## Macaca fascicularis OPCML Opioid-binding protein/cell adhesion molecule-like protein

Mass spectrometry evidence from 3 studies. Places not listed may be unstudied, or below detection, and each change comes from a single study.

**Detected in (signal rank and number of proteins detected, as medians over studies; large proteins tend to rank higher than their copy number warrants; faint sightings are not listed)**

* cerebrospinal fluid — no. 120 of 640 (1 study)
* cerebral cortex — no. 550 of 5300 (1 study)
* spinal cord — no. 1900 of 5200 (1 study)

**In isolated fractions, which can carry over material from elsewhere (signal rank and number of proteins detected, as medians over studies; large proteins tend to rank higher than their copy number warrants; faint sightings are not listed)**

* cerebral cortex, synaptosomes — no. 340 of 7900 (1 study)